Title: Macaca mulatta TWSG1 Twisted gastrulation BMP signaling modulator 1 [F7G4Z4]

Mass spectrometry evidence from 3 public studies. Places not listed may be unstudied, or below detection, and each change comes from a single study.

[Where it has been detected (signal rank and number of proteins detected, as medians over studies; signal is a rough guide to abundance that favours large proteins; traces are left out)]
  seminal plasma  rank 590 of 1600 (1 study)
  femoral artery  rank 1900 of 3500 (1 study)
  aortic arch  rank 2900 of 4800 (1 study)
  carotid artery  rank 2800 of 4500 (1 study)
  pituitary gland  rank 3700 of 7200 (1 study)
  skin of back  rank 3600 of 5300 (1 study)
  lung  rank 4000 of 6200 (1 study)
  fallopian tube  rank 4400 of 6400 (1 study)

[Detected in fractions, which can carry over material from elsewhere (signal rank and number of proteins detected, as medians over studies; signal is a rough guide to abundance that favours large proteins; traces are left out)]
  amniotic fluid, depleted of abundant proteins  rank 270 of 1300 (1 study)

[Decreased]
  albumin-depleted amniotic fluid from pregnant rhesus macaques | gestation day 110 vs day 85 | 1.4x (n=7)
  albumin-depleted amniotic fluid from pregnant rhesus macaques | gestation day 135 vs day 85 | 1.4x (n=7)